Arabidopsis thaliana At1g59960, NADP-dependent oxidoreductase domain-containing protein

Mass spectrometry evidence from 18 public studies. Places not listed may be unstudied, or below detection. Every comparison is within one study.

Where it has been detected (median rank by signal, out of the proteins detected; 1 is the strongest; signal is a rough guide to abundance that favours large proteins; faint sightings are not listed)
• root | no. 1200 of 6600 (5 studies, 1000 to 1600)
• cell suspension culture | no. 1200 of 4800 (1 study)
• whole plant | no. 1300 of 4300 (2 studies, 1000 to 1500)
• shoot | no. 1500 of 5000 (2 studies, 870 to 2100)
• cultured cells | no. 1400 of 4700 (2 studies, 920 to 2000)
• seedling | no. 2700 of 6100 (5 studies, 440 to 4200)
• leaf epidermis | no. 2400 of 3700 (1 study)

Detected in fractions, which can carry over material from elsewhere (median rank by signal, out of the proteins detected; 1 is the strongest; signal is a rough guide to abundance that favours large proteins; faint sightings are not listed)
• cell suspension culture, soluble fraction | no. 830 of 6000 (1 study)

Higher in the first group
• pNHP1 line vs wild type [leaves of 28-day-old Arabidopsis thaliana plants]: 3× (n=3)
• snap33-1 mutant vs wild type [12-day-old Arabidopsis thaliana seedlings]: 1.6× (n=3)
• proUBQ10::sfGFP-MfnG (OMY-producing) vs wild type [shoots of 14-day-old Arabidopsis thaliana seedlings grown on MS Gelzan plates]: 1.9× (n=3)